# Gallus gallus RCL1 – RNA terminal phosphate cyclase like 1

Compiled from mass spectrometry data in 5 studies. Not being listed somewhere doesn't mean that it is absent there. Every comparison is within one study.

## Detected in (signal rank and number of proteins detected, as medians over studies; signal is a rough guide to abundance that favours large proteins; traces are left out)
• DT40 cells [rank 1500 of 5100 (2 studies, 1100 to 1800)]
• midbrain [rank 1600 of 5800 (1 study)]
• bursa of Fabricius (Gallus gallus with Reticuloendotheliosis virus) [rank 1700 of 5600 (1 study)]
• chondrogenic micromass culture [rank 2000 of 5900 (1 study)]

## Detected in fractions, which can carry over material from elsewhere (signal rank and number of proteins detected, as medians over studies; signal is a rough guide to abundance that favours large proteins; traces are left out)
• DT40 cells, chromatin [rank 860 of 4200 (1 study)]

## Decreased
• day 15 vs day 1 of chondrogenic culture, in chondrogenic micromass cultures from chicken embryonic limb bud chondroprogenitor cells: 1.8× (n=3)
• day 6 vs day 1 of chondrogenic culture, in chondrogenic micromass cultures from chicken embryonic limb bud chondroprogenitor cells: 2× (n=3)